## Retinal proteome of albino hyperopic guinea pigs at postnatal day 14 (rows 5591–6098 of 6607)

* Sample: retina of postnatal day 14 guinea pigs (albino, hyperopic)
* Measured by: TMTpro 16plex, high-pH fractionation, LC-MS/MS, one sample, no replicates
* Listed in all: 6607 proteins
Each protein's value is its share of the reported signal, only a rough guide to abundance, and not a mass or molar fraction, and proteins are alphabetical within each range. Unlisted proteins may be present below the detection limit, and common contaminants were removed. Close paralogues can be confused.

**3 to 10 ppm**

| gene | name |
| --- | --- |
| A0A286XV99 | DCN1-like protein |
| A0A286XWR7 | TATA-box binding protein associated factor 15 |
| ABL2 | Tyrosine-protein kinase |
| ABRAXAS1 | Uncharacterized protein |
| ACBD6 | Uncharacterized protein |
| ACOX2 | Acyl-coenzyme A oxidase |
| ACTR6 | Uncharacterized protein |
| ADAM17 | ADAM metallopeptidase domain 17 |
| ADCK5 | ABC1 domain-containing protein |
| ADCY1 | Uncharacterized protein |
| Adhfe1 | Fe-ADH domain-containing protein |
| ADNP2 | Uncharacterized protein |
| AGTPBP1 | Peptidase_M14 domain-containing protein |
| AHDC1 | DUF4683 domain-containing protein |
| AIF1 | EF-hand domain-containing protein |
| ALG3 | Dol-P-Man:Man(5)GlcNAc(2)-PP-Dol alpha-1,3-mannosyltransferase |
| AMFR | Uncharacterized protein |
| AMT | Aminomethyltransferase |
| ANAPC1 | APC1_C domain-containing protein |
| ANAPC2 | CULLIN_2 domain-containing protein |
| ANKHD1 | ANK_REP_REGION domain-containing protein |
| ANKRD13A | ANK_REP_REGION domain-containing protein |
| ANKRD16 | ANK_REP_REGION domain-containing protein |
| ANKRD27 | Uncharacterized protein |
| ANKRD44 | Ankyrin repeat domain 44 |
| ANKS3 | Uncharacterized protein |
| AP1AR | Uncharacterized protein |
| AP4S1 | AP complex subunit sigma |
| APPBP2 | TPR_REGION domain-containing protein |
| ARG2 | Arginase |
| ARHGAP17 | Uncharacterized protein |
| ARHGAP18 | Rho-GAP domain-containing protein |
| ARHGAP23 | Uncharacterized protein |
| ARHGAP24 | Uncharacterized protein |
| Arid4a | Tudor domain-containing protein |
| ARL5A | Uncharacterized protein |
| ARMC1 | Armadillo repeat-containing protein 1 |
| Arnt | Uncharacterized protein |
| ARSB | Sulfatase domain-containing protein |
| ATG2A | Uncharacterized protein |
| ATP6V0A2 | V-type proton ATPase subunit a |
| AXL | Uncharacterized protein |
| B3GALT6 | Hexosyltransferase |
| B9D2 | Uncharacterized protein |
| Bace1 | Peptidase A1 domain-containing protein |
| BCAN | Uncharacterized protein |
| BCCIP | BRCA2 and CDKN1A-interacting protein |
| BCHE | Carboxylic ester hydrolase |
| BFAR | Uncharacterized protein |
| Bhlhb9 | Arm_2 domain-containing protein |
| C11orf97 | Chromosome 11 open reading frame 97 |
| C12orf4 | FERRY endosomal RAB5 effector complex subunit 3 |
| C15orf40 | Uncharacterized protein |
| C19orf54 | Actin maturation protease |
| C21orf91 | Chromosome 21 open reading frame 91 |
| C8orf82 | Uncharacterized protein |
| CACFD1 | Uncharacterized protein |
| CACNA1F | Voltage-dependent L-type calcium channel subunit alpha |
| CALML4 | Uncharacterized protein |
| CANT1 | Uncharacterized protein |
| CAPN7 | Calpain catalytic domain-containing protein |
| CAPS | Uncharacterized protein |
| CARMIL2 | CARMIL_C domain-containing protein |
| CASC3 | Btz domain-containing protein |
| CBLL1 | RING-type domain-containing protein |
| CC2D2A | C2 domain-containing protein |
| CCDC167 | Uncharacterized protein |
| CCDC85A | Coiled-coil domain containing 85A |
| CCNYL1 | CYCLIN domain-containing protein |
| CD276 | Uncharacterized protein |
| CDC26 | Uncharacterized protein |
| CDC27 | Uncharacterized protein |
| CDK16 | Protein kinase domain-containing protein |
| CDR2L | Uncharacterized protein |
| CEP290 | CEP209_CC5 domain-containing protein |
| Cfap410 | Uncharacterized protein |
| Cfh | Uncharacterized protein |
| CHD3 | Chromodomain helicase DNA binding protein 3 |
| CHD6 | Uncharacterized protein |
| CHD9 | Uncharacterized protein |
| CLIP3 | Uncharacterized protein |
| CLOCK | Uncharacterized protein |
| CLVS2 | CRAL-TRIO domain-containing protein |
| CNNM1 | Cyclin and CBS domain divalent metal cation transport mediator 1 |
| COL1A1 | Collagen type I alpha 1 chain |
| COX19 | CHCH domain-containing protein |
| CPEB4 | Uncharacterized protein |
| CPT1C | Uncharacterized protein |
| CRTAC1 | EGF_CA domain-containing protein |
| CUEDC2 | CUE domain-containing protein |
| CXCR4 | C-X-C motif chemokine receptor 4 |
| CYB5D2 | Cytochrome b5 heme-binding domain-containing protein |
| D2HGDH | Uncharacterized protein |
| DALRD3 | DALR_1 domain-containing protein |
| DAPK1 | Uncharacterized protein |
| DAPK3 | Protein kinase domain-containing protein |
| DCT | Dopachrome tautomerase |
| DCTPP1 | Uncharacterized protein |
| DDX20 | Uncharacterized protein |
| DDX55 | RNA helicase |
| DEGS1 | Lipid_DES domain-containing protein |
| DENND11 | DENN domain-containing protein 11 |
| DESI1 | DUF862 domain-containing protein |
| DFFB | DNA fragmentation factor subunit beta |
| DGCR8 | Uncharacterized protein |
| DHX34 | Uncharacterized protein |
| DIS3L | RNB domain-containing protein |
| DISP2 | SSD domain-containing protein |
| DMAC2 | Uncharacterized protein |
| DNAJB14 | J domain-containing protein |
| DNAJB9 | J domain-containing protein |
| DNAJC24 | Uncharacterized protein |
| DNAJC25 | J domain-containing protein |
| DNMBP | Uncharacterized protein |
| DNTTIP1 | DNTTIP1_dimer domain-containing protein |
| DOC2B | Double C2 domain beta |
| DOCK5 | Uncharacterized protein |
| DUSP19 | Uncharacterized protein |
| DVL3 | Uncharacterized protein |
| Eef2kmt | Uncharacterized protein |
| EGF | Uncharacterized protein |
| EIF1AD | S1-like domain-containing protein |
| EIF2AK2 | Interferon-induced double-stranded RNA-activated protein kinase |
| EIF2D | Uncharacterized protein |
| ELMO1 | ELMO domain-containing protein |
| ELOVL4 | Elongation of very long chain fatty acids protein 4 |
| ELP4 | Uncharacterized protein |
| ELP5 | Uncharacterized protein |
| EMB | Uncharacterized protein |
| EMC6 | Uncharacterized protein |
| ENPP6 | Uncharacterized protein |
| ENTPD5 | Uncharacterized protein |
| ENY2 | Transcription and mRNA export factor ENY2 |
| EPHX2 | AB hydrolase-1 domain-containing protein |
| Esf1 | NUC153 domain-containing protein |
| ETNK1 | Uncharacterized protein |
| EXD2 | 3'-5' exonuclease domain-containing protein |
| EXOC6 | Exocyst complex component |
| EZH1 | Uncharacterized protein |
| F2 | Uncharacterized protein |
| FADS2 | FA_desaturase domain-containing protein |
| FAM8A1 | RDD domain-containing protein |
| Far1 | Fatty acyl-CoA reductase |
| FARS2 | Uncharacterized protein |
| FASTKD5 | FAST kinase domains 5 |
| FAT4 | Uncharacterized protein |
| FAU | 40S ribosomal protein S30 |
| FBXO41 | F-box domain-containing protein |
| FBXO9 | F-box domain-containing protein |
| FCGRT | Ig-like domain-containing protein |
| FEZ1 | Uncharacterized protein |
| FGF13 | Fibroblast growth factor |
| FKBP11 | Peptidylprolyl isomerase |
| FKBP1B | Peptidylprolyl isomerase |
| FMC1 | Uncharacterized protein |
| FZD5 | Uncharacterized protein |
| GAA | P-type domain-containing protein |
| Gdpgp1 | Uncharacterized protein |
| GEMIN8 | Uncharacterized protein |
| GLB1L | Glyco_hydro_35 domain-containing protein |
| GORASP1 | Golgi reassembly stacking protein 1 |
| GPAT4 | PlsC domain-containing protein |
| GPN2 | GPN-loop GTPase 2 |
| GPR155 | DEP domain-containing protein |
| GPS2 | Uncharacterized protein |
| GRAMD1A | VASt domain-containing protein |
| GRIA1 | Uncharacterized protein |
| GRIN1 | Uncharacterized protein |
| GRM7 | G_PROTEIN_RECEP_F3_4 domain-containing protein |
| GTDC1 | Uncharacterized protein |
| GTF2H5 | Uncharacterized protein |
| GTPBP3 | TrmE-type G domain-containing protein |
| GXYLT1 | Uncharacterized protein |
| H0V266 | Adhesion G-protein coupled receptor V1 |
| H0VHS7 | Core-binding factor subunit beta |
| H0VQ71 | ZFAND1-like ubiquitin-like domain-containing protein |
| H0W7A0 | NTR domain-containing protein |
| HCN3 | Cyclic nucleotide-binding domain-containing protein |
| HCN4 | Cyclic nucleotide-binding domain-containing protein |
| HDAC4 | Histone deacetylase |
| HELZ | C3H1-type domain-containing protein |
| HPS6 | Uncharacterized protein |
| HSF1 | HSF_DOMAIN domain-containing protein |
| HTD2 | Hydroxyacyl-thioester dehydratase type 2 |
| ICMT | Protein-S-isoprenylcysteine O-methyltransferase |
| IFT20 | Uncharacterized protein |
| IFT74 | Uncharacterized protein |
| IGF2 | Insulin-like growth factor II |
| IL1RAP | Uncharacterized protein |
| INO80 | Uncharacterized protein |
| INPP5B | Rho-GAP domain-containing protein |
| INTS14 | VWFA domain-containing protein |
| INTS2 | Uncharacterized protein |
| INTS4 | Uncharacterized protein |
| INTS6 | Integrator complex subunit 6 |
| IP6K1 | Kinase |
| ISPD | Isoprenoid synthase domain containing |
| ITPK1 | ATP-grasp domain-containing protein |
| JUND | BZIP domain-containing protein |
| KAT14 | N-acetyltransferase domain-containing protein |
| KAT5 | Histone acetyltransferase |
| KAT6A | Histone acetyltransferase |
| Kazn | Uncharacterized protein |
| KBTBD4 | BTB domain-containing protein |
| KCTD10 | BTB domain-containing protein |
| KCTD2 | BTB domain-containing protein |
| KCTD4 | BTB domain-containing protein |
| Kdm4a | Uncharacterized protein |
| KDR | Uncharacterized protein |
| KLHL29 | BTB domain-containing protein |
| KMT2B | Histone-lysine N-methyltransferase |
| KRI1 | Kri1_C domain-containing protein |
| KRT1 | IF rod domain-containing protein |
| LAMA1 | Laminin subunit alpha 1 |
| LARP6 | HTH La-type RNA-binding domain-containing protein |
| LAS1L | Uncharacterized protein |
| LCP1 | Uncharacterized protein |
| LETMD1 | LETM1 domain containing 1 |
| LIMD1 | Uncharacterized protein |
| LIX1L | Uncharacterized protein |
| LMF2 | Lipase maturation factor |
| LOC100720389 | MAGE domain-containing protein |
| LOC100727454 | Aldo_ket_red domain-containing protein |
| LOC100734193 | ERCC excision repair 5, endonuclease |
| LZTR1 | Uncharacterized protein |
| MACO1 | Uncharacterized protein |
| MAD2L1BP | Uncharacterized protein |
| MAN1A2 | alpha-1,2-Mannosidase |
| MAN1C1 | alpha-1,2-Mannosidase |
| MANBA | Uncharacterized protein |
| MAP2K5 | Uncharacterized protein |
| MAP3K20 | Protein kinase domain-containing protein |
| MAP9 | Uncharacterized protein |
| MAPK8 | Mitogen-activated protein kinase |
| MARK4 | Non-specific serine/threonine protein kinase |
| MCM6 | DNA helicase |
| MED15 | Mediator of RNA polymerase II transcription subunit 15 |
| MED28 | Uncharacterized protein |
| MED29 | Uncharacterized protein |
| MEGF8 | Uncharacterized protein |
| MGA | MGA, MAX dimerization protein |
| MGAT2 | Uncharacterized protein |
| Mical3 | Calponin-homology (CH) domain-containing protein |
| MICALL1 | Uncharacterized protein |
| MITD1 | MIT domain-containing protein |
| MPHOSPH10 | U3 small nucleolar ribonucleoprotein protein MPP10 |
| MPV17 | Uncharacterized protein |
| MRGBP | Uncharacterized protein |
| MRPL13 | Uncharacterized protein |
| MRPL18 | Uncharacterized protein |
| MRPL21 | Mitochondrial ribosomal protein L21 |
| Mrpl23 | Uncharacterized protein |
| MRPL41 | Uncharacterized protein |
| MRPL50 | Uncharacterized protein |
| MRPL51 | Uncharacterized protein |
| MRPL53 | Uncharacterized protein |
| MRPS15 | Uncharacterized protein |
| MSL3 | MRG domain-containing protein |
| MTA3 | Uncharacterized protein |
| MTM1 | Uncharacterized protein |
| MTMR14 | Uncharacterized protein |
| MYL1 | Uncharacterized protein |
| MYL9 | Uncharacterized protein |
| MYLPF | Uncharacterized protein |
| MYO1C | Uncharacterized protein |
| MYSM1 | Uncharacterized protein |
| NAB2 | Uncharacterized protein |
| NADH1 | NADH-ubiquinone oxidoreductase chain 1 |
| NADK | Uncharacterized protein |
| NAF1 | Uncharacterized protein |
| NDOR1 | NADPH-dependent diflavin oxidoreductase 1 |
| NDUFAF5 | Methyltransf_11 domain-containing protein |
| NEK1 | Protein kinase domain-containing protein |
| NFAT5 | RHD domain-containing protein |
| NFKB2 | Uncharacterized protein |
| NFYA | Uncharacterized protein |
| NMRK1 | Uncharacterized protein |
| NOCT | Endo/exonuclease/phosphatase domain-containing protein |
| Nol12 | Uncharacterized protein |
| NOP14 | Uncharacterized protein |
| NPR2 | Guanylate cyclase |
| NR1D1 | Uncharacterized protein |
| NR2E1 | Uncharacterized protein |
| NRN1L | Uncharacterized protein |
| NSD3 | Histone-lysine N-methyltransferase |
| NT5DC3 | Uncharacterized protein |
| NTNG1 | Netrin G1 |
| NTRK2 | Tyrosine-protein kinase receptor |
| NUBPL | Uncharacterized protein |
| NUDT16L1 | Uncharacterized protein |
| NVL | Uncharacterized protein |
| OFD1 | LisH domain-containing protein |
| ORC2 | Uncharacterized protein |
| ORC4 | Origin recognition complex subunit 4 |
| OXNAD1 | FAD-binding FR-type domain-containing protein |
| P4HA2 | Uncharacterized protein |
| PAGR1 | Uncharacterized protein |
| PAK1IP1 | Uncharacterized protein |
| PAK4 | Non-specific serine/threonine protein kinase |
| PALD1 | PTPc_motif domain-containing protein |
| PALMD | Uncharacterized protein |
| Papss2 | Uncharacterized protein |
| PAQR9 | Uncharacterized protein |
| PAWR | Pro-apoptotic WT1 regulator |
| PAXIP1 | Uncharacterized protein |
| PCDH10 | Uncharacterized protein |
| PCNT | PACT_coil_coil domain-containing protein |
| PCP4L1 | Purkinje cell protein 4 like 1 |
| PDCD11 | Uncharacterized protein |
| Pde11a | Phosphodiesterase |
| PDE1A | Phosphodiesterase |
| PDE2A | Phosphodiesterase |
| PDE4D | Phosphodiesterase |
| PEX13 | SH3 domain-containing protein |
| PEX3 | Uncharacterized protein |
| PHKA1 | Phosphorylase b kinase regulatory subunit |
| PHRF1 | Uncharacterized protein |
| PIAS1 | Uncharacterized protein |
| PIGO | Uncharacterized protein |
| PIH1D1 | Uncharacterized protein |
| PISD | Phosphatidylserine decarboxylase proenzyme, mitochondrial |
| PJA2 | RING-type domain-containing protein |
| PKD2 | EF-hand domain-containing protein |
| PKNOX2 | Homeobox domain-containing protein |
| PLA2G4A | Phospholipase A2 |
| PLCB3 | 1-phosphatidylinositol 4,5-bisphosphate phosphodiesterase |
| PLCD1 | Phosphoinositide phospholipase C |
| PLEKHB2 | PH domain-containing protein |
| PLOD3 | Procollagen-lysine,2-oxoglutarate 5-dioxygenase 3 |
| PNPLA8 | PNPLA domain-containing protein |
| POLD2 | Uncharacterized protein |
| POLR3A | DNA-directed RNA polymerase subunit |
| POLR3C | Uncharacterized protein |
| Pom121c | POM121 transmembrane nucleoporin C |
| PON3 | Uncharacterized protein |
| PPFIBP1 | Uncharacterized protein |
| PPP2R1B | TOG domain-containing protein |
| PPP4R1 | WRNPLPNID domain-containing protein |
| PRCP | Uncharacterized protein |
| PROS1 | Uncharacterized protein |
| PRPH | IF rod domain-containing protein |
| PRR12 | DUF4211 domain-containing protein |
| PSEN1 | Presenilin |
| PSMG2 | Proteasome assembly chaperone 2 |
| PTBP3 | Uncharacterized protein |
| PTGES3L | CS domain-containing protein |
| PTPN13 | Tyrosine-protein phosphatase non-receptor type 13 |
| PTPRK | Uncharacterized protein |
| PTPRM | Protein tyrosine phosphatase, receptor type M |
| RABL3 | Uncharacterized protein |
| RADIL | Uncharacterized protein |
| RAP1GAP2 | Rap-GAP domain-containing protein |
| RAPGEF1 | Uncharacterized protein |
| RASA3 | Uncharacterized protein |
| RBL2 | Uncharacterized protein |
| RBM19 | Uncharacterized protein |
| RBM48 | Uncharacterized protein |
| RCAN1 | Uncharacterized protein |
| RCAN2 | Uncharacterized protein |
| RCBTB1 | BTB domain-containing protein |
| RCCD1 | Uncharacterized protein |
| REEP3 | Receptor expression-enhancing protein |
| REXO4 | Exonuclease domain-containing protein |
| RGN | SGL domain-containing protein |
| RHPN1 | Uncharacterized protein |
| RIOX2 | JmjC domain-containing protein |
| RIPK2 | Uncharacterized protein |
| Rnf31 | Uncharacterized protein |
| RPA3 | Uncharacterized protein |
| RPF1 | Brix domain-containing protein |
| RRM2B | Uncharacterized protein |
| RRP8 | Ribosomal RNA-processing protein 8 |
| RSL24D1 | TRASH domain-containing protein |
| RSRC1 | Arginine and serine rich coiled-coil 1 |
| S100a10 | S_100 domain-containing protein |
| SAMD4B | SAM domain-containing protein |
| SBF2 | Uncharacterized protein |
| SCAPER | U1-type domain-containing protein |
| SCG3 | Uncharacterized protein |
| SCN2A | Sodium channel protein |
| SCN3A | Sodium channel protein |
| SDK2 | Uncharacterized protein |
| SELENOS | Uncharacterized protein |
| SERINC3 | Uncharacterized protein |
| SERINC5 | Uncharacterized protein |
| SERPINE2 | SERPIN domain-containing protein |
| SERPING1 | SERPIN domain-containing protein |
| SETD1A | Histone-lysine N-methyltransferase |
| SEZ6 | Uncharacterized protein |
| SFRP1 | Uncharacterized protein |
| SH2B1 | SH2 domain-containing protein |
| SHANK1 | Uncharacterized protein |
| SLC10A4 | Uncharacterized protein |
| SLC15A4 | Uncharacterized protein |
| Slc25a51 | Uncharacterized protein |
| SLC35F1 | Uncharacterized protein |
| SLC44A3 | Uncharacterized protein |
| Slc4a2 | Anion exchange protein |
| SLC7A6OS | Iwr1 domain-containing protein |
| SMC5 | SMC_N domain-containing protein |
| SMCR8 | UDENN FLCN/SMCR8-type domain-containing protein |
| SMG1 | SMG1, nonsense mediated mRNA decay associated PI3K related kinase |
| SMG6 | PINc domain-containing protein |
| SMIM7 | Uncharacterized protein |
| SMYD2 | Uncharacterized protein |
| SNN | Uncharacterized protein |
| SNRK | Uncharacterized protein |
| SNRNP48 | CHHC U11-48K-type domain-containing protein |
| SNX17 | Uncharacterized protein |
| SNX19 | Uncharacterized protein |
| SNX8 | PX domain-containing protein |
| Spice1 | Uncharacterized protein |
| SPINDOC | zf-C2H2_12 domain-containing protein |
| SPTLC2 | Aminotran_1_2 domain-containing protein |
| SRGAP1 | Uncharacterized protein |
| ST3GAL1 | Uncharacterized protein |
| STARD10 | START domain-containing protein |
| STIM2 | SAM domain-containing protein |
| STK11 | Protein kinase domain-containing protein |
| STK19 | Serine/threonine kinase 19 |
| STK25 | Protein kinase domain-containing protein |
| STK3 | Serine/threonine kinase 3 |
| STX2 | t-SNARE coiled-coil homology domain-containing protein |
| SUDS3 | Uncharacterized protein |
| SUPT7L | BTP domain-containing protein |
| SUSD2 | Uncharacterized protein |
| SVIL | HP domain-containing protein |
| SYNGAP1 | Uncharacterized protein |
| SYNJ2BP | PDZ domain-containing protein |
| SYT3 | Uncharacterized protein |
| SYT7 | Synaptotagmin 7 |
| SZT2 | Uncharacterized protein |
| TAF10 | Transcription initiation factor TFIID subunit 10 |
| TAF5L | Uncharacterized protein |
| TAF8 | BTP domain-containing protein |
| TARBP2 | RISC-loading complex subunit TARBP2 |
| TBC1D20 | Rab-GAP TBC domain-containing protein |
| TBC1D22A | Rab-GAP TBC domain-containing protein |
| TECPR2 | Uncharacterized protein |
| TENM2 | Teneurin transmembrane protein 2 |
| TERF1 | Telomeric repeat-binding factor |
| TMBIM6 | Uncharacterized protein |
| TMCC1 | Uncharacterized protein |
| TMEM132A | Uncharacterized protein |
| TMEM143 | Uncharacterized protein |
| TMEM147 | Uncharacterized protein |
| TMEM160 | Uncharacterized protein |
| TMEM214 | Uncharacterized protein |
| TMEM259 | Uncharacterized protein |
| TMEM9 | Uncharacterized protein |
| TMLHE | Uncharacterized protein |
| TMTC4 | TPR_REGION domain-containing protein |
| TNKS1BP1 | Tankyrase_bdg_C domain-containing protein |
| TPK1 | Thiamine pyrophosphokinase |
| TRAF7 | Uncharacterized protein |
| TREX1 | Exonuclease domain-containing protein |
| TRIM25 | Uncharacterized protein |
| TRIM36 | Uncharacterized protein |
| TRIM41 | Uncharacterized protein |
| TRIP11 | GRIP domain-containing protein |
| TSPAN9 | Tetraspanin |
| TTYH1 | Protein tweety homolog |
| TUBGCP4 | Gamma-tubulin complex component |
| TUBGCP5 | Gamma-tubulin complex component |
| UBE2G1 | UBIQUITIN_CONJUGAT_2 domain-containing protein |
| UHRF1BP1 | Chorein_N domain-containing protein |
| UHRF1BP1L | Chorein_N domain-containing protein |
| ULK3 | Protein kinase domain-containing protein |
| UNC13C | Uncharacterized protein |
| UQCC3 | Uncharacterized protein |
| URGCP | VLIG-type G domain-containing protein |
| USH2A | Uncharacterized protein |
| USP46 | USP domain-containing protein |
| UTP18 | Uncharacterized protein |
| UTP20 | DRIM domain-containing protein |
| UTP6 | Uncharacterized protein |
| UVSSA | Uncharacterized protein |
| UXT | Uncharacterized protein |
| VARS2 | Uncharacterized protein |
| VAV2 | Uncharacterized protein |
| WDR3 | WD_REPEATS_REGION domain-containing protein |
| WDR36 | WD_REPEATS_REGION domain-containing protein |
| WDR45B | Uncharacterized protein |
| WDR46 | WD_REPEATS_REGION domain-containing protein |
| WIPF2 | WH2 domain-containing protein |
| WIPF3 | WH2 domain-containing protein |
| WIZ | WIZ zinc finger |
| WWP2 | E3 ubiquitin-protein ligase |
| YAP1 | Uncharacterized protein |
| YEATS2 | YEATS domain containing 2 |
| YOD1 | OTU domain-containing protein |
| ZBTB7A | Uncharacterized protein |
| ZC3H6 | Zinc finger CCCH-type containing 6 |
| ZDHHC21 | Palmitoyltransferase |
| ZFAND6 | Uncharacterized protein |
| ZFC3H1 | Uncharacterized protein |
| ZFYVE19 | FYVE-type domain-containing protein |
| ZNF106 | WD_REPEATS_REGION domain-containing protein |
| ZNF467 | Uncharacterized protein |
| ZNF532 | Uncharacterized protein |
| ZNF574 | Uncharacterized protein |
| ZNF580 | Uncharacterized protein |
| ZNF608 | C2H2-type domain-containing protein |
| ZNF622 | Uncharacterized protein |
| ZNF654 | Zinc finger protein 654 |
| ZNF691 | Uncharacterized protein |
| ZNFX1 | Uncharacterized protein |
| ZSCAN26 | Uncharacterized protein |